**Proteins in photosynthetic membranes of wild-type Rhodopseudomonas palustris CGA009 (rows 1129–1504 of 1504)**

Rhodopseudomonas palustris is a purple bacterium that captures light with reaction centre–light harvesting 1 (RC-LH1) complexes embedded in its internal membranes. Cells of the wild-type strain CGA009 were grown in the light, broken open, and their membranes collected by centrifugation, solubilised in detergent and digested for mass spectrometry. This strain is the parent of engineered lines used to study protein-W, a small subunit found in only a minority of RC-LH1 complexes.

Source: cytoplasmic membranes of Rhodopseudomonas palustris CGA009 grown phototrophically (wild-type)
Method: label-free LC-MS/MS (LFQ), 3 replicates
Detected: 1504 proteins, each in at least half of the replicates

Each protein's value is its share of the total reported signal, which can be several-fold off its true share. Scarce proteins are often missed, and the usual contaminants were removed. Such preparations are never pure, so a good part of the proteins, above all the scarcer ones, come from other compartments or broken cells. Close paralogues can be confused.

Uncharacterized protein (RPA3601) — 33 ppm
MBL fold metallo-hydrolase (RPA2779) — 33 ppm
Metalloprotease TldD (tldD) — 33 ppm
SurA N-terminal domain-containing protein (RPA3064) — 33 ppm
Glu-tRNA amidotransferase (RPA1778) — 33 ppm
GMC family oxidoreductase (RPA3344) — 33 ppm
ATP-dependent helicase (hrpB) — 32 ppm
Flagellin (RPA3929) — 32 ppm
Outer membrane protein assembly factor BamD (bamD) — 32 ppm
Corrinoid adenosyltransferase (RPA4751) — 32 ppm
FAD-dependent oxidoreductase (RPA3266) — 32 ppm
DUF4239 domain-containing protein (RPA3527) — 32 ppm
ABC transporter ATP-binding protein (RPA0196) — 32 ppm
Histidinol-phosphatase (RPA0904) — 32 ppm
Bifunctional glutamine synthetase adenylyltransferase/adenylyl-removing enzyme (glnE) — 32 ppm
Uncharacterized protein (RPA0849) — 32 ppm
Glutamine--fructose-6-phosphate aminotransferase [isomerizing] (glmS) — 32 ppm
TOBE domain-containing protein (RPA0147) — 32 ppm
ATP-dependent protease subunit HslV (hslV) — 32 ppm
Probable potassium transport system protein Kup 1 (kup1) — 32 ppm
TetR family transcriptional regulator (RPA4097) — 32 ppm
UDP-N-acetylmuramoyl-L-alanyl-D-glutamate--2,6-diaminopimelate ligase (murE) — 32 ppm
Response regulator (cheY2) — 32 ppm
Cold shock DNA binding protein (cspA4) — 32 ppm
beta-N-acetylhexosaminidase (nagZ) — 32 ppm
histidine kinase (RPA0635) — 31 ppm
CoA synthetase (RPA4652) — 31 ppm
GTPase Era (era) — 31 ppm
FAD-binding protein (RPA1131) — 31 ppm
ABC transporter oligopeptide-binding protein (oppA) — 31 ppm
Possible AlgJ protein, required for O-acetylation of alginate in Pseudomonas aeruginosa (algJ) — 31 ppm
Possible short chain dehydrogenase (RPA0021) — 31 ppm
Oxaloacetate decarboxylase (RPA3174) — 31 ppm
DUF3222 family protein (RPA1645) — 31 ppm
High-affinity branched-chain amino acid ABC transporter permease LivM (livM) — 31 ppm
Possible transcriptional regulator, TetR family (RPA3905) — 31 ppm
FAD-dependent oxidoreductase (RPA3782) — 31 ppm
DUF3297 family protein (RPA3626) — 30 ppm
Uncharacterized protein (RPA0228) — 30 ppm
Ferredoxin:Adenylate/Guanylate cyclase (cyaA) — 30 ppm
Aminotransferase (RPA2013) — 30 ppm
Phosphomethylpyrimidine synthase (thiC) — 30 ppm
Threonine synthase (thrC) — 30 ppm
Glutathione S-transferase family protein (RPA3159) — 30 ppm
Alpha-D-galactoside galactohydrolase (melA) — 30 ppm
L-methionine gamma-lyase (metB) — 30 ppm
ABC transporter ATP-binding protein (RPA2041) — 30 ppm
Chromosome partition protein Smc (smc) — 30 ppm
Isocitrate dehydrogenase kinase/phosphatase (aceK) — 30 ppm
Dihydrodipicolinate synthase family protein (RPA3190) — 30 ppm
DUF3971 domain-containing protein (RPA2457) — 29 ppm
RNA polymerase ECF-type sigma factor, possible FecI (RPA1819) — 29 ppm
ABC transporter ATP-binding protein (fecE) — 29 ppm
Lipoprotein (RPA3372) — 29 ppm
Molybdate ABC transporter substrate-binding protein (modA) — 29 ppm
2-keto-3-deoxygluconate dehydrogenase (kduD) — 29 ppm
Glycosyltransferase (RPA3352) — 29 ppm
Ribose-5-phosphate isomerase A (rpiA) — 29 ppm
Holliday junction branch migration complex subunit RuvA (ruvA) — 29 ppm
Cysteine synthase A (RPA2568) — 29 ppm
Probable GTP-binding protein EngB (engB) — 28 ppm
ABC transporter system permease component, possible fused protein (RPA3668) — 28 ppm
Uncharacterized protein (RPA4347) — 28 ppm
Uncharacterized protein (RPA3177) — 28 ppm
NAD binding site:FAD dependent oxidoreductase (RPA4168) — 28 ppm
Alpha/beta fold hydrolase (RPA1482) — 28 ppm
Light-independent protochlorophyllide reductase iron-sulfur ATP-binding protein (bchL) — 28 ppm
Phosphorylase (RPA3739) — 28 ppm
Phosphoserine phosphatase (serB) — 28 ppm
Glucose dehydrogenase (RPA3631) — 28 ppm
Tryptophan synthase beta chain (trpB) — 28 ppm
Peptide chain release factor 2 (prfB) — 28 ppm
Nitrogenase iron protein (anfH) — 28 ppm
MaoC family dehydratase (RPA4351) — 28 ppm
5-aminolevulinate synthase (hemO) — 27 ppm
Uncharacterized protein (RPA0618) — 27 ppm
Metallo-phosphoesterase (RPA4391) — 27 ppm
7,8-dihydroneopterin aldolase (folB) — 27 ppm
Beta-lactamase (RPA2148) — 27 ppm
Uncharacterized protein (RPA1934) — 27 ppm
RNA polymerase ECF-type sigma factor (RPA1813) — 27 ppm
Lactoylglutathione lyase (RPA2523) — 27 ppm
SulP family inorganic anion transporter (sulP) — 27 ppm
LPS export ABC transporter permease LptG (lptG) — 27 ppm
Gly-X carboxypeptidase YSCS (CPS1/CPS) — 27 ppm
Hemolysin family protein (RPA0445) — 27 ppm
Protein-export protein SecB (secB) — 27 ppm
Peptidase M48 domain-containing protein (RPA0487) — 27 ppm
Choloylglycine hydrolase (RPA1879) — 26 ppm
DUF177 domain-containing protein (RPA2739) — 26 ppm
Acetolactate synthase large subunit (ilvB) — 26 ppm
Acyl-ACP--UDP-N-acetylglucosamine O-acyltransferase (lpxA) — 26 ppm
Sugar kinase (yihV) — 26 ppm
Filament-A (RPA0168) — 26 ppm
HipA-like C-terminal domain-containing protein (RPA2210) — 26 ppm
ABC transporter ATP-binding protein (RPA0988) — 26 ppm
Lytic murein transglycosylase (RPA2511) — 26 ppm
Blue-light-activated histidine kinase (RPA0007) — 26 ppm
Efflux RND transporter permease subunit (RPA2574) — 26 ppm
histidine kinase (RPA1972) — 26 ppm
Phosphoribosylamine--glycine ligase (garS) — 25 ppm
Xanthine-guanine phosphoribosyltransferase (gpt) — 25 ppm
Biosynthetic peptidoglycan transglycosylase (mtgA) — 25 ppm
Lysylphosphatidylglycerol synthase transmembrane domain-containing protein (RPA3981) — 25 ppm
Adenylyl-sulfate kinase (cysN) — 25 ppm
DUF5076 domain-containing protein (RPA2865) — 25 ppm
Uncharacterized protein family UPF0065:Tat pathway signal (RPA4580) — 25 ppm
YceI family protein (RPA4284) — 25 ppm
Possible CarD-like transcriptional regulator (RPA0488) — 25 ppm
Cobalamin biosynthesis protein CobW (cobW) — 25 ppm
Alternative ribosome rescue aminoacyl-tRNA hydrolase ArfB (arfB) — 25 ppm
CmpA/NrtA family ABC transporter substrate-binding protein (nrtA) — 25 ppm
5-carboxy-2-hydroxymuconate semialdehyde dehydrogenase (hpcC) — 25 ppm
ABC transporter ATP-binding protein (AtsC) — 25 ppm
histidine kinase (RPA1932) — 25 ppm
Inner membrane-spanning protein YciB (ispZ) — 25 ppm
LON peptidase substrate-binding domain-containing protein (RPA0268) — 25 ppm
Probable flagellum biosynthesis repressor protein FlbT (flbT) — 25 ppm
CCA tRNA nucleotidyltransferase (RPA1188) — 25 ppm
Triosephosphate isomerase (cbbJ/tpi/tim) — 24 ppm
Threonine/serine exporter family protein (RPA2548) — 24 ppm
Alkanal monooxygenase (LuxA-like protein) (RPA1957) — 24 ppm
Beta-lactamase (RPA1608) — 24 ppm
Nitrogen fixation protein NifT (fixU/nifT) — 24 ppm
SDR family NAD(P)-dependent oxidoreductase (RPA1586) — 24 ppm
VOC family protein (RPA2648) — 24 ppm
Cysteine rich repeat protein (RPA3744) — 24 ppm
Glutamine amidotransferase domain-containing protein (RPA1182) — 24 ppm
Glycosyltransferase (RPA4061) — 24 ppm
Transcriptional regulatorn, Crp/Fnr family (RPA1090) — 24 ppm
CAP domain-containing protein (RPA4208) — 24 ppm
histidine kinase (RPA0079) — 24 ppm
DUF218 domain-containing protein (RPA4734) — 24 ppm
ABC transporter permease (RPA1215) — 24 ppm
Imidazole glycerol phosphate synthase subunit HisH (hisH) — 24 ppm
Aminobacteriohopanetriol synthase HpnO (argD1) — 24 ppm
Restriction endonuclease (RPA0351) — 24 ppm
Indoleacetamide hydrolase (RPA0756) — 23 ppm
Efflux pump membrane transporter (mexF) — 23 ppm
serine-type D-Ala-D-Ala carboxypeptidase (RPA2774) — 23 ppm
Homoserine O-acetyltransferase (metXA) — 23 ppm
D-malate dehydrogenase [decarboxylating] (yeaU) — 23 ppm
DUF2130 domain-containing protein (RPA4551) — 23 ppm
Branched-chain amino acid ABC transporter permease (RPA1750) — 23 ppm
Multidrug efflux RND transporter permease subunit (RPA3483) — 23 ppm
Cell division protein FtsA (ftsA) — 23 ppm
Enoyl-CoA hydratase/isomerase family protein (RPA3441) — 23 ppm
Secondary thiamine-phosphate synthase enzyme YjbQ (RPA3218) — 23 ppm
Efflux RND transporter periplasmic adaptor subunit (RPA3790) — 23 ppm
Zinc-ribbon domain-containing protein (RPA4737) — 23 ppm
Indole-3-pyruvate decarboxylase (ipdC) — 23 ppm
DNA repair protein RecN (recN) — 23 ppm
Probable nicotinate-nucleotide pyrophosphorylase [carboxylating] (nadC) — 23 ppm
ChbG/HpnK family deacetylase (RPA1147) — 22 ppm
hydroxymethylpyrimidine kinase (thiD) — 22 ppm
Peptidase T (pepT) — 22 ppm
Efflux RND transporter periplasmic adaptor subunit (RPA4679) — 22 ppm
Endonuclease domain-containing protein (RPA0036) — 22 ppm
UDP-N-acetylmuramoyl-tripeptide--D-alanyl-D-alanine ligase (murF) — 22 ppm
Cobalamin biosynthesis protein CobD (cobD/cbiB) — 22 ppm
Enoyl-CoA hydratase (RPA1712) — 22 ppm
DUF2939 domain-containing protein (RPA4031) — 22 ppm
L,D-transpeptidase family protein (RPA0284) — 21 ppm
Formamidopyrimidine-DNA glycosylase (mutM) — 21 ppm
Lectin-like protein BA14k (RPA4571) — 21 ppm
Ribosomal RNA small subunit methyltransferase H (rsmH) — 21 ppm
NifU family protein (RPA0453) — 21 ppm
1-(5-phosphoribosyl)-5-[(5-phosphoribosylamino)methylideneamino] imidazole-4-carboxamide isomerase (hisA) — 21 ppm
SDR family oxidoreductase (RPA0186) — 21 ppm
Glycosyl transferase, family 39 (RPA3783) — 21 ppm
C-type cytochrome biogenesis protein CcmI (cycH) — 21 ppm
3-hydroxyisobutyrate dehydrogenase (mmsB) — 21 ppm
Methyl-accepting chemotaxis protein (RPA4307) — 21 ppm
Acetolactate synthase large subunit (ilvX) — 21 ppm
Possible glutaconate CoA-transferase, subunit A (gctA) — 21 ppm
LysR substrate-binding domain-containing protein (RPA2322) — 21 ppm
CycK cytochrome c-type synthesis protein (cycK) — 21 ppm
Aminotransferase (Aminosugar biosynthesis) (wpbE) — 20 ppm
ABC transporter substrate-binding protein (RPA0985) — 20 ppm
UPF0337 protein RPA4217 (RPA4217) — 20 ppm
Glutathione peroxidase (RPA3627) — 20 ppm
Isovaleryl-CoA dehydrogenase, mitochondrial (ivd2) — 20 ppm
Possible glutaconate CoA-transferase, subunit A (RPA4651) — 20 ppm
UvrABC system protein A (uvrA) — 20 ppm
Probable alginate O-acetylase AlgI (RPA0266) — 20 ppm
Double-strand break repair protein AddB (addB) — 20 ppm
Riboflavin synthase (ribC) — 20 ppm
Cyclopropane-fatty-acyl-phospholipid synthase (cfa1) — 20 ppm
GNAT family N-acetyltransferase (RPA2753) — 20 ppm
AFG1-like ATPase (zapE) — 19 ppm
HigA family addiction module antitoxin (RPA1290) — 19 ppm
histidine kinase (phyB2) — 19 ppm
Cation efflux protein (RPA2440) — 19 ppm
GTP cyclohydrolase 1 (folE) — 19 ppm
ABC transporter ATP-binding protein (RPA0989) — 19 ppm
Aldo/keto reductase (RPA3023) — 19 ppm
Heme-binding protein (RPA3595) — 19 ppm
Cell cycle response regulator CtrA (ctrA) — 19 ppm
ABC transporter ATP-binding protein (ilvF) — 19 ppm
Universal stress protein (RPA4094) — 18 ppm
2-oxo-3-ene-1,7-dioic acid hydratase (RPA3762) — 18 ppm
Agarase (RPA2424) — 18 ppm
Phage holin family protein (RPA1245) — 18 ppm
Lipoprotein (RPA4742) — 18 ppm
DNA mismatch repair protein MutS (mutS) — 18 ppm
Possible dehydrogenase (RPA1737) — 18 ppm
Peptide deformylase (def) — 18 ppm
Organic hydroperoxide resistance protein (RPA4101) — 18 ppm
histidine kinase (RPA4367) — 18 ppm
Methylenetetrahydrofolate reductase (metF) — 18 ppm
(2Fe-2S)-binding protein (RPA3803) — 18 ppm
TfoX, N-terminal (RPA2475) — 18 ppm
Molybdenum cofactor biosynthesis protein B (moaB) — 18 ppm
Probable transcriptional regulator, TetR family (RPA2294) — 18 ppm
LexA repressor (lexA) — 18 ppm
Cold shock DNA binding protein (cspA1) — 18 ppm
Pitrilysin family protein (mpp) — 18 ppm
Dihydrodipicolinate synthetase (dapA1) — 17 ppm
Amino acid ABC transporter permease (aapM-1) — 17 ppm
LysR family transcriptional regulator (RPA1383) — 17 ppm
Uncharacterized protein (RPA1918) — 17 ppm
Phosphofructokinase (pfkB) — 17 ppm
chorismate mutase (aro) — 17 ppm
Fructose-1,6-bisphosphatase class 1 (fbp) — 17 ppm
FMN-binding glutamate synthase family protein (PA3602) — 17 ppm
Phosphate import ATP-binding protein PstB (pstB) — 17 ppm
YidB family protein (RPA0477) — 17 ppm
2Fe-2S iron-sulfur cluster-binding protein (RPA3956) — 17 ppm
histidine kinase (feuQ) — 17 ppm
Localization factor PodJL (RPA0814) — 16 ppm
Response regulator (RPA4249) — 16 ppm
Aminotransferase class V-fold PLP-dependent enzyme (RPA0789) — 16 ppm
GTPase Der (der) — 16 ppm
Phosphoglycolate phosphatase (cbbZ) — 16 ppm
Possible glutamate synthase, small subunit (RPA4722) — 16 ppm
Protein-glutamate methylesterase/protein-glutamine glutaminase of group 2 operon (cheB2) — 16 ppm
Phosphoribosylaminoimidazole-succinocarboxamide synthase (purC1) — 16 ppm
Uncharacterized protein (RPA0923) — 16 ppm
Possible serine protease/outer membrane autotransporter (RPA1685) — 16 ppm
Methanol dehydrogenase regulator (RPA1185) — 15 ppm
site-specific DNA-methyltransferase (adenine-specific) (RPA3376) — 15 ppm
AlgX/AlgJ SGNH hydrolase-like domain-containing protein (RPA3122) — 15 ppm
Possible lipid transfer protein (RPA1776) — 15 ppm
Two-component transcriptional regulator, winged helix family (RPA1930) — 15 ppm
Isoprenylcysteine carboxylmethyltransferase family protein (RPA4458) — 15 ppm
Uncharacterized protein (RPA3325) — 15 ppm
Nitrogenase iron protein (vnfH) — 14 ppm
3-ketoacyl-acyl carrier protein reductase (RPA1684) — 14 ppm
MotA/TolQ/ExbB proton channel family protein (RPA2009) — 14 ppm
NAD-dependent epimerase/dehydratase family protein (RPA4053) — 14 ppm
Peptidyl-tRNA hydrolase (pth) — 14 ppm
Phenylacetate-coenzyme A ligase (RPA1229) — 14 ppm
CBS domain:Sugar isomerase (SIS):KpsF/GutQ family protein (kpsF) — 14 ppm
FMN oxidoreductase (RPA4693) — 14 ppm
DUF192 (RPA2526) — 14 ppm
DEAD-box ATP-dependent RNA helicase RhpA (RPA3670) — 14 ppm
Ribosomal RNA large subunit methyltransferase E (rlmE) — 14 ppm
Possible taurine transport system protein (RPA1410) — 14 ppm
Peptide chain release factor 3 (prfC) — 14 ppm
Uncharacterized RNA methyltransferase RPA0948 (RPA0948) — 14 ppm
Transglutaminase family protein (RPA2175) — 13 ppm
Proteic killer suppression protein (RPA1291) — 13 ppm
Hydrogenobyrinate a,c-diamide synthase (cobB) — 13 ppm
Permease of ABC transporter (RPA4238) — 13 ppm
Possible NADH oxidoreductase (RPA2873) — 13 ppm
Hemin ABC transporter substrate-binding protein (RPA2120) — 13 ppm
Possible Na+/H+ antiporter (RPA0388) — 13 ppm
Uncharacterized protein (RPA4519) — 13 ppm
tRNA pseudouridine synthase B (truB) — 13 ppm
Methyl-accepting chemotaxis protein (RPA4691) — 13 ppm
AB hydrolase-1 domain-containing protein (RPA3153) — 13 ppm
Molybdopterin-binding protein (RPA2178) — 13 ppm
Protein-disulfide reductase DsbD family protein (RPA0912) — 13 ppm
CusA/CzcA family heavy metal efflux RND transporter (czcA2) — 13 ppm
NAD(P)-dependent oxidoreductase (RPA0024) — 13 ppm
Chlorophyll synthase ChlG (bchG) — 13 ppm
Uncharacterized protein (RPA0708) — 13 ppm
NADH-quinone oxidoreductase subunit N (nuoN1) — 13 ppm
DUF4164 family protein (RPA0946) — 13 ppm
Protein MgtC (RPA0863) — 13 ppm
Organic hydroperoxide resistance protein (ohr) — 12 ppm
Cysteine synthase (cysK) — 12 ppm
Nitrogen fixation protein FixH (rdxH/fixH) — 12 ppm
DUF3298 domain-containing protein (RPA1832) — 12 ppm
NADH-ubiquinone dehydrogenase chain L (nuoL2) — 12 ppm
NADH-quinone oxidoreductase subunit H 2 (nuoH2) — 12 ppm
DUF87 domain-containing protein (RPA2027) — 12 ppm
Enoyl-CoA hydratase (RPA0957) — 12 ppm
Cache domain-containing protein (RPA4449) — 12 ppm
diguanylate cyclase (RPA4173) — 12 ppm
Threonine dehydratase (RPA3967) — 12 ppm
DUF2478 domain-containing protein (RPA4714) — 12 ppm
tRNA(Ile)-lysidine synthase (tilS) — 12 ppm
Acyl-CoA dehydrogenase family protein (RPA0995) — 12 ppm
Sel1 repeat family protein (RPA3028) — 12 ppm
Endoribonuclease L-PSP (RPA0867) — 12 ppm
Ferredoxin III (fdxB) — 12 ppm
Glycosyltransferase RgtA/B/C/D-like domain-containing protein (RPA0353) — 12 ppm
DUF35 (RPA3193) — 12 ppm
DUF1153 domain-containing protein (RPA1263) — 11 ppm
Blue-light-activated histidine kinase (RPA2787) — 11 ppm
Ribosome-binding ATPase YchF (ychF) — 11 ppm
DUF2383 domain-containing protein (RPA1500) — 11 ppm
Exodeoxyribonuclease III (xthA2) — 11 ppm
histidine kinase (RPA3316) — 11 ppm
Exopolysaccharide transport family protein (RPA4585) — 11 ppm
Bacterial transferase hexapeptide repeat (RPA3425) — 11 ppm
Hotdog domain-containing protein (RPA4564) — 11 ppm
DUF1499 domain-containing protein (RPA4444) — 11 ppm
Nitrite/sulfite reductase (RPA4213) — 11 ppm
Possible succinoglycan biosynthesis transport protein exoP (RPA2752) — 11 ppm
Succinyl-diaminopimelate desuccinylase (dapE) — 11 ppm
Possible transglycosylase (RPA3603) — 10 ppm
MlaE family lipid ABC transporter permease subunit (RPA3963) — 10 ppm
RNA polymerase sigma factor RpoH (rpoH) — 10 ppm
VWA domain-containing protein (RPA3615) — 10 ppm
DUF3618 domain-containing protein (RPA1246) — 10 ppm
UDP-N-acetylglucosamine 1-carboxyvinyltransferase (murA) — 10 ppm
Possible peptidase (RPA1895) — 9.8 ppm
Methyltransferase FkbM domain-containing protein (RPA3928) — 9.8 ppm
FtsX-like permease family protein (RPA4810) — 9.8 ppm
META domain-containing protein (RPA1137) — 9.4 ppm
Bacterial regulatory protein, LuxR family (RPA2300) — 9.3 ppm
DUF2865 domain-containing protein (RPA1995) — 9.2 ppm
HigA family addiction module antitoxin (RPA2282) — 9.2 ppm
Beta-lactamase-like (RPA0798) — 9.1 ppm
2-oxoacid:acceptor oxidoreductase subunit alpha (RPA1226) — 9.1 ppm
GNAT family N-acetyltransferase (RPA3031) — 9.1 ppm
Possible oxo-acyl acyl carrier protein dehydrogenase (RPA4051) — 9.1 ppm
Double Cache domain-containing protein (RPA3101) — 9 ppm
TetR family transcriptional regulator (RPA4091) — 8.9 ppm
Tetracycline resistance MFS efflux pump (RPA3094) — 8.9 ppm
Methyl-accepting chemotaxis receptor/sensory transducer (RPA4638) — 8.9 ppm
HAMP domain-containing methyl-accepting chemotaxis protein (RPA4663) — 8.8 ppm
Possible methyltransferases (RPA0763) — 8.8 ppm
Nitrogen fixation protein NifU (nifU) — 8.7 ppm
DUF3108 domain-containing protein (RPA0492) — 8.7 ppm
Hydrolase (RPA2647) — 8.7 ppm
CCE_0567 family metalloprotein (RPA4613) — 8.6 ppm
Molybdenum import ATP-binding protein ModC (modC) — 8.6 ppm
Riboflavin biosynthesis protein (ribF) — 8.6 ppm
Beta-ketothiolase (RPA2304) — 8.6 ppm
DUF4142 domain-containing protein (RPA3309) — 8.5 ppm
Acetoin dehydrogenase (TPP-dependent) beta chain (RPA3922) — 8.5 ppm
Tripartite tricarboxylate transporter substrate binding protein (RPA4694) — 8.3 ppm
DUF2478 domain-containing protein (RPA1001) — 8.3 ppm
Possible methyltransferase (RPA0555) — 8.3 ppm
Possible OpgC protein, require for succinylation of osmoregulated periplasmic glucans (RPA1105) — 8.2 ppm
Palmitoyl-protein thioesterase ABHD10, mitochondrial (RPA0041) — 8.2 ppm
Alpha/beta hydrolase (RPA1277) — 8.2 ppm
Amidase (RPA1700) — 8.1 ppm
Multiubiquitin domain-containing protein (RPA4127) — 8.1 ppm
DNA 3'-5' helicase (addA) — 8.1 ppm
Possible cabohydrate kinases (RPA0457) — 8 ppm
Methyl-accepting chemotaxis receptor/sensory transducer with PAS domain (RPA0431) — 7.6 ppm
Uncharacterized protein (RPA4765) — 7.4 ppm
Possible deoxyribonuclease (RPA2778) — 7.4 ppm
DUF4407 domain-containing protein (RPA2279) — 7.3 ppm
Glutamate--cysteine ligase (gshA) — 7.3 ppm
NADH-quinone oxidoreductase subunit M (nuoM2) — 7.1 ppm
ABC transporter ATP-binding protein (RPA1417) — 7.1 ppm
Cysteine--tRNA ligase (cysS) — 6.7 ppm
Chemotaxis signal transduction/oligomerization protein CheW2 (cheW3) — 6.7 ppm
Nitrogenase protein alpha chain (anfD) — 6.5 ppm
Integration host factor subunit beta (ihfB) — 6.3 ppm
ABC transporter substrate-binding protein (RPA1415) — 5.4 ppm
PepSY-associated TM helix domain-containing protein (RPA1875) — 5.3 ppm
Glutamate 5-kinase (proB) — 5.1 ppm
Uncharacterized protein (RPA1499) — 5.1 ppm
ABC transporter ATP-binding protein (RPA2497) — 5.1 ppm
Possible transcriptional regulator, TetR family (RPA0402) — 4.9 ppm
Cytidylate kinase (cmk) — 4.8 ppm
HlyD family secretion protein (RPA3543) — 4.8 ppm
MFS permease family (RPA4801) — 4.3 ppm
Substrate-binding protein (RPA3297) — 3.5 ppm
Uncharacterized protein (RPA3011) — 1.4 ppm